# Rattus norvegicus Accs (1-aminocyclopropane-1-carboxylate synthase-like)

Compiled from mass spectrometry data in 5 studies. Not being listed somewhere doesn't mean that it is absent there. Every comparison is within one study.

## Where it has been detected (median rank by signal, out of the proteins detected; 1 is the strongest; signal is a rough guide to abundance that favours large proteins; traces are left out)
PC12 cells | #1100 of 3900 (1 study)
liver | #3200 of 5900 (2 studies, 2900 to 3600)
INS-1E cells | #4200 of 10000 (1 study)
cultured neuronal cells | #3500 of 6300 (1 study)

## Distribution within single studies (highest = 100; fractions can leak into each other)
fractions of INS-1E cells: cytoplasm 100, whole 35, nucleus 8

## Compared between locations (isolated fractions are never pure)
cytoplasm vs total lysate — Rattus norvegicus INS-1E cells — 2.1x higher (n=3)
nucleus vs total lysate — Rattus norvegicus INS-1E cells — 4.8x lower (n=3)